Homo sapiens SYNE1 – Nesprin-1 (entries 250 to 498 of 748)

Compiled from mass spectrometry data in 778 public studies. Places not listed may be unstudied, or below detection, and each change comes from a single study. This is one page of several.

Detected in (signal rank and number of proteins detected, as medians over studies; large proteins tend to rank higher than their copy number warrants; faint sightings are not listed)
- brain microvascular endothelial cells | #1600 of 4900 (5 studies, 860 to 3100)
- LS1034 cells | #2000 of 7900 (1 study)
- glomeruli | #1400 of 3800 (2 studies, 1000 to 1800)
- iPSC-derived cardiac cells | #1900 of 6800 (1 study)
- left atrium | #1700 of 5300 (1 study)
- cardiac fibroblasts | #1100 of 2400 (1 study)
- HPAF-II cells | #1000 of 1900 (1 study)
- urothelial cells (Homo sapiens with BK polyomavirus) | #2000 of 7500 (1 study)
- embryoid bodies | #2000 of 7200 (1 study)
- DLD-1 cells | #1600 of 4600 (3 studies, 1400 to 3700)
- MKL-1 cells (Homo sapiens with Merkel cell polyomavirus) | #1400 of 3900 (1 study)
- KGN cells | #1500 of 4100 (3 studies, 1200 to 2800)
- SK-N-SH cells (Homo sapiens with Japanese encephalitis virus) | #1300 of 3200 (1 study)
- U251 cells | #1700 of 5400 (3 studies, 650 to 2000)
- enteroids | #1900 of 6300 (1 study)
- differentiated neural progenitor cells | #1800 of 5900 (1 study)
- activated CD4+ T cells | #1400 of 3400 (1 study)
- podocytes | #1200 of 2400 (1 study)
- RC-K8 cells | #2100 of 7800 (1 study)
- HCT116 cells | #1800 of 5700 (11 studies, middle half 1200 to 3000)
- RPTEC/TERT1 cells | #1500 of 4000 (1 study)
- placental villi (Homo sapiens with Zika virus) | #1400 of 3200 (1 study)
- HepG2 cells | #2100 of 7400 (10 studies, middle half 930 to 3200)
- SK-N-SH cells | #1400 of 3300 (1 study)
- KMS-34 cells | #1700 of 4700 (1 study)
- RKO cells | #2000 of 6600 (4 studies, 380 to 4000)
- SKOV3-IP1 cells | #1900 of 6300 (1 study)
- A673 cells | #1900 of 5900 (2 studies, 1000 to 2800)
- RPMI 8226 cells | #1700 of 4900 (1 study)
- glioblastoma tumor | #1400 of 3100 (1 study)
- QBI-293 cells | #2100 of 7000 (1 study)
- MEG-01 cells | #2100 of 7400 (1 study)
- placenta barrier model | #2100 of 7000 (1 study)
- dermal fibroblasts | #1900 of 5700 (9 studies, middle half 1200 to 2100)
- WaGa cells (Homo sapiens with Merkel cell polyomavirus) | #1600 of 4200 (1 study)
- GSC456 glioblastoma stem cells | #2100 of 7000 (1 study)
- femoral artery | #1600 of 3600 (1 study)
- retinal pigment epithelium | #2200 of 7100 (1 study)
- MCF10A cells | #1900 of 5600 (3 studies, 1700 to 2400)
- iPSC-derived cardiomyocytes | #2100 of 6500 (3 studies, 290 to 2600)
- lung | #1500 of 3200 (6 studies, 640 to 3000)
- seminal vesicle | #1100 of 1800 (1 study)
- LM3 cells | #1900 of 5300 (1 study)
- medulloblastoma | #2300 of 7700 (2 studies, 2000 to 2600)
- placental villi | #1500 of 3200 (1 study)
- UPMD2 cells | #1500 of 3200 (1 study)
- HEK293T cells | #2000 of 5700 (25 studies, middle half 760 to 2800)
- colorectal tumor | #2200 of 7000 (2 studies, 630 to 3800)
- macrophages | #1700 of 3900 (1 study)
- iPSC-derived astrocytes | #2200 of 6800 (4 studies, 1100 to 3000)
- WM239A cells | #2300 of 7200 (1 study)
- MV4-11 cells | #2400 of 7700 (2 studies, 2300 to 2500)
- ileum | #1600 of 3500 (1 study)
- T cells | #1800 of 4400 (5 studies, 160 to 2600)
- 22Rv1 cells | #2000 of 5600 (4 studies, 640 to 3200)
- articular chondrocytes | #2300 of 7200 (1 study)
- prostate cancer cells | #2500 of 8400 (2 studies, 1800 to 3200)
- pheochromocytoma cells | #1700 of 3600 (1 study)
- Calu-3 cells | #2400 of 7400 (2 studies, 1700 to 3000)
- dental pulp stem cells | #1800 of 4400 (1 study)
- SK-N-SH cells (Homo sapiens with West Nile virus) | #1600 of 3200 (1 study)
- monocyte-derived macrophages | #2100 of 5800 (4 studies, 1000 to 2800)
- CD4+ CAR-T cells | #2000 of 5100 (1 study)
- GAMG cells | #2300 of 7000 (2 studies, 1900 to 2800)
- MM.1S cells | #2200 of 5900 (3 studies, 2100 to 3000)
- UT-7 cells | #2200 of 5900 (1 study)
- lung tumor | #2300 of 6600 (3 studies, 1700 to 2900)
- gastric cancer cell lines | #2500 of 7500 (1 study)
- H9 embryonic stem cells | #1900 of 4600 (1 study)
- H460 cells | #1600 of 3000 (1 study)
- embryonic stem cells | #2700 of 9000 (3 studies, 620 to 2800)
- myocardium | #2200 of 6000 (1 study)
- subcutaneous adipose tissue | #1800 of 3900 (3 studies, 560 to 3400)
- skin | #1900 of 4200 (6 studies, 320 to 3100)
- 1321N1 cells | #3000 of 11000 (1 study)
- Purkinje cells | #1700 of 3400 (1 study)
- medulloblastoma tumor | #2600 of 8300 (1 study)
- Ewing sarcoma xenograft tumors (Homo sapiens with Mus musculus) | #2200 of 5600 (1 study)
- colon | #1900 of 4300 (5 studies, 1100 to 2800)
- SNU-423 cells | #2400 of 6600 (1 study)
- neural stem cells | #2700 of 8400 (2 studies, 1200 to 4200)
- induced pluripotent stem cells | #2600 of 7900 (6 studies, 310 to 4600)
- craniopharyngioma | #1800 of 3600 (1 study)
- pancreatic duct-like organoids | #2100 of 5200 (2 studies, 560 to 3700)
- Jurkat cells | #2500 of 7100 (6 studies, 1100 to 3700)
- EOL-1 cells | #2300 of 5900 (1 study)
- HFF-1 cells (Homo sapiens with Monkeypox virus) | #1600 of 3000 (1 study)
- CD8+ CAR-T cells | #2400 of 6400 (1 study)
- MEL202 R625G-DEG cells | #2700 of 7900 (1 study)
- gingival fibroblasts (Homo sapiens with Human alphaherpesvirus 1) | #2200 of 5200 (1 study)
- HepaRG cells | #1400 of 2300 (2 studies, 1400 to 1500)
- 451Lu cells | #1900 of 4000 (1 study)
- 2-cell embryo | #2400 of 6100 (1 study)
- hepatocytes | #2200 of 5100 (3 studies, 2100 to 2600)
- PeTa cells | #1900 of 3700 (1 study)
- ascending colon | #1500 of 2300 (1 study)
- OV81.2 cells | #2600 of 7200 (1 study)
- SK-BR-3 cells | #2100 of 4400 (2 studies, 1400 to 2800)
- left ventricle | #2200 of 5000 (5 studies, 1700 to 3000)
- H1299 cells | #2700 of 7300 (3 studies, 2400 to 5000)
- HPDE cells | #1600 of 2500 (1 study)
- T-REx-293 cells | #2700 of 7100 (2 studies, 2600 to 2800)
- paraganglioma | #1900 of 3500 (1 study)
- iPSC-derived myoblasts | #2400 of 5700 (1 study)
- cerebral organoids | #2400 of 5700 (6 studies, 770 to 4600)
- ML-2 cells | #2400 of 5800 (1 study)
- 143B cells | #2100 of 4500 (1 study)
- skin mast cells | #1700 of 2900 (1 study)
- adrenal gland | #2700 of 6900 (2 studies, 2100 to 3300)
- epidermis | #1600 of 2600 (1 study)
- thoracic aorta | #2700 of 6800 (1 study)
- adipose tissue mast cells | #1800 of 3000 (1 study)
- Hep3B2.1-7 cells | #2600 of 6600 (1 study)
- Huh7 cells | #2600 of 6200 (7 studies, 190 to 6500)
- SD-1 cells | #2500 of 5700 (1 study)
- AsPC-1 cells | #2400 of 5300 (2 studies, 1200 to 3600)
- PL-21 cells | #2500 of 5700 (1 study)
- colon submucosa/wall | #1800 of 3000 (1 study)
- nasal mucosa | #2100 of 4000 (1 study)
- SK-MEL-28 cells | #3500 of 11000 (1 study)
- OCI-AML5 cells | #2600 of 5900 (1 study)
- germinal vesicle oocytes | #2600 of 6000 (1 study)
- cardiac organoids | #1900 of 3400 (1 study)
- A549 cells (Homo sapiens with Severe acute respiratory syndrome coronavirus 2) | #2300 of 4500 (3 studies, 910 to 2700)
- middle temporal gyrus | #1900 of 3200 (1 study)
- THP-1 cells | #2400 of 5100 (5 studies, 310 to 4300)
- SIG-M5 cells | #2600 of 5800 (1 study)
- OCI-AML2 cells | #2700 of 6100 (1 study)
- SKM-1 cells | #2700 of 6000 (1 study)
- lymphoma cell lines | #3300 of 9100 (1 study)
- WI-38 cells | #1700 of 2500 (1 study)
- Kasumi-1 cells | #2500 of 5000 (2 studies)
- monocytes | #2200 of 3900 (1 study)
- intestinal epithelial cell monolayers | #2600 of 5500 (1 study)
- TT cells | #3200 of 8100 (1 study)
- HEL92.1.7 cells | #2700 of 5800 (1 study)
- CD8+ T cell clones | #1900 of 2800 (1 study)
- thyroid gland | #2200 of 4000 (1 study)
- PLB-985 cells | #2800 of 5900 (1 study)
- cardiac endothelial cells | #3300 of 8400 (1 study)
- pancreatic islets | #2700 of 5800 (2 studies, 1400 to 4100)
- neuroblastoma cells | #2200 of 3800 (1 study)
- MD55A3 cells | #3200 of 7700 (1 study)
- sensorimotor cortex | #2100 of 3200 (1 study)
- UPMM3 cells | #2100 of 3200 (1 study)
- HL-60 cells | #2800 of 5700 (3 studies, 160 to 2900)
- UPMM2 cells | #2000 of 3000 (1 study)
- urinary bladder | #2500 of 4600 (1 study)
- low-grade serous ovarian carcinoma cell lines | #2700 of 5500 (1 study)
- MM6 cells | #2800 of 5900 (1 study)
- kidney tubules | #2600 of 5000 (1 study)
- MDA-MB-468 cells | #2600 of 4800 (4 studies, 2100 to 5400)
- brain | #2600 of 5100 (3 studies, 1400 to 2700)
- OVCAR-8 cells | #3000 of 6300 (2 studies, 2600 to 3300)
- substantia nigra | #2600 of 5000 (2 studies, 2200 to 3100)
- diffuse intrinsic pontine glioma cells | #2400 of 4100 (1 study)
- interventricular septum | #2800 of 5400 (1 study)
- SiHa cells (Homo sapiens with Human papillomavirus type 16) | #2300 of 3900 (1 study)
- Calu-3 cells (Homo sapiens with Severe acute respiratory syndrome coronavirus 2) | #3200 of 7400 (3 studies, 1800 to 5100)
- UM-UC-3 cells | #2700 of 5200 (1 study)
- cartilage chondrocytes | #2100 of 3100 (1 study)
- Merkel cell carcinoma xenograft tumor (Homo sapiens with Mus musculus) | #3900 of 11000 (1 study)
- THP-1 macrophages | #2100 of 3100 (3 studies, 1100 to 4700)
- HUVEC | #3000 of 6500 (5 studies, 750 to 5200)
- hESC-derived organoids | #3200 of 7200 (1 study)
- SK-N-SH cells (Homo sapiens with Severe acute respiratory syndrome coronavirus 2) | #2600 of 4600 (1 study)
- NCI-H2030 cells | #3100 of 6500 (2 studies, 610 to 5500)
- U937 cells | #3000 of 6100 (2 studies, 2900 to 3100)
- differentiated neurons | #2200 of 3200 (1 study)
- JeKo-1 cells | #2900 of 5500 (1 study)
- induced neurons | #3400 of 7600 (3 studies, 1500 to 3600)
- KG-1 cells | #3000 of 6000 (1 study)
- SET-2 cells | #3000 of 5900 (1 study)
- parietal cortex | #2400 of 3700 (1 study)
- ERα-CALUX cells | #2700 of 4700 (1 study)
- hCMEC/D3 cells | #2900 of 5500 (2 studies, 760 to 5100)
- K029A cells | #3200 of 6600 (1 study)
- esophagus | #2700 of 4700 (2 studies, 1300 to 4200)
- kidney endothelial cells | #3700 of 8500 (1 study)
- occipital cortex | #2500 of 3800 (1 study)
- RS4;11 cells | #3000 of 5800 (1 study)
- blastocyst | #3000 of 5800 (1 study)
- KG-1a cells | #3100 of 6000 (1 study)
- SW1990 cells | #3400 of 7000 (1 study)
- temporal lobe | #2500 of 3800 (1 study)
- brainstem | #2500 of 4000 (1 study)
- LNCaP AI cells | #3300 of 6700 (1 study)
- pericytes (Homo sapiens with Severe acute respiratory syndrome coronavirus 2) | #3300 of 6500 (1 study)
- ovarian clear cell carcinoma cells | #3200 of 6100 (1 study)
- AC16 cells (Homo sapiens with Severe acute respiratory syndrome coronavirus 2) | #2700 of 4400 (1 study)
- ME-1 cells | #3100 of 5800 (1 study)
- aortic endothelial cells | #3200 of 6100 (2 studies, 1400 to 5000)
- peripheral blood leukocytes | #2600 of 4100 (1 study)
- bronchial epithelial cells | #2800 of 4600 (2 studies, 2300 to 3200)
- SH-SY5Y cells | #3600 of 7500 (9 studies, middle half 1900 to 3800)
- pericytes (Homo sapiens with Human immunodeficiency virus 1 with Severe acute respiratory syndrome coronavirus 2) | #3300 of 6500 (1 study)
- bronchial epithelial cells (Homo sapiens with Severe acute respiratory syndrome-related coronavirus) | #3100 of 5400 (1 study)
- NB4 cells | #3200 of 6000 (1 study)
- Caco-2 cells (Homo sapiens with Severe acute respiratory syndrome coronavirus 2) | #3600 of 7400 (1 study)
- occipital artery | #2700 of 4200 (1 study)
- AMO-1 cells | #3000 of 5300 (1 study)
- LX-2 cells | #3600 of 7300 (2 studies, 2800 to 4400)
- HEK293T cells (Homo sapiens with Severe acute respiratory syndrome coronavirus 2) | #3100 of 5200 (1 study)
- pericytes | #3400 of 6500 (1 study)
- endothelial cells | #2800 of 4300 (1 study)
- colon mucosa | #3000 of 4900 (1 study)
- N/TERT-1 keratinocytes | #3500 of 6900 (1 study)
- BT-549 cells | #3700 of 7500 (1 study)
- COR-L24 cells | #4000 of 8500 (1 study)
- heart | #2800 of 4400 (3 studies, 1600 to 3100)
- blood outgrowth endothelial cells | #3900 of 8300 (1 study)
- Panc 10.05 cells | #3200 of 5500 (1 study)
- SW1463 cells | #4000 of 8600 (1 study)
- SK-MEL-239 cells | #3000 of 4700 (1 study)
- NALM-6 cells | #4000 of 8100 (1 study)
- lung endothelial cells | #4100 of 8500 (1 study)
- LPS141 cells | #4000 of 8200 (1 study)
- Mono-Mac-6 cells | #3500 of 6000 (1 study)
- bronchoalveolar lavage fluid | #3000 of 4600 (1 study)
- EA.hy926 cells | #4000 of 7900 (2 studies, 3600 to 4400)
- Flp-In T-REx 293 cells | #4100 of 8300 (1 study)
- MIA PaCa-2 cells | #3600 of 6100 (3 studies, 1100 to 4300)
- iPSC-derived endothelial cells | #3700 of 6700 (1 study)
- bronchial epithelial cells (Homo sapiens with Severe acute respiratory syndrome coronavirus 2) | #3300 of 5400 (1 study)
- liver endothelial cells | #4200 of 8400 (1 study)
- cholangiocytes | #4000 of 7500 (1 study)
- HMy2.C1R cells | #4100 of 7700 (1 study)
- T47D cells | #3700 of 6200 (2 studies, 2600 to 4800)
- Huh7 cells (Homo sapiens with Severe acute respiratory syndrome coronavirus 2) | #3600 of 5900 (2 studies, 2600 to 4600)
- cultured adipocytes | #3700 of 6000 (1 study)
- induced hepatocytes | #3700 of 5900 (1 study)
- ovarian tumor | #4100 of 7300 (3 studies, 1700 to 5800)
- H441 cells | #4200 of 7700 (2 studies, 3100 to 5400)
- cancer cell lines | #4100 of 6900 (2 studies, 3400 to 4800)
- metastatic pancreatic ductal adenocarcinoma tumor | #4200 of 7000 (1 study)
- HAP1 cells | #4500 of 8300 (2 studies, 3300 to 5800)
- LS174T cells | #3900 of 6000 (1 study)
- 293T cells | #4400 of 7600 (1 study)
- exocrine pancreas | #4200 of 6700 (1 study)
- 293T cells (Homo sapiens with Severe acute respiratory syndrome coronavirus 2) | #4500 of 7600 (1 study)
- exocrine pancreas parenchyma | #4000 of 5900 (1 study)
- HCCLM3 cells | #4000 of 5800 (1 study)
- NCI-H660 cells | #5100 of 9500 (1 study)
- BE(2)-C cells | #4600 of 7400 (1 study)
- liver spheroids | #4100 of 5900 (1 study)
- jejunal enterocytes | #4200 of 6200 (1 study)
- liver metastasis | #4600 of 7000 (1 study)
- SNU-C5 cells | #4900 of 8000 (1 study)
- THP-1 macrophages (Homo sapiens with Vaccinia virus) | #4800 of 7200 (1 study)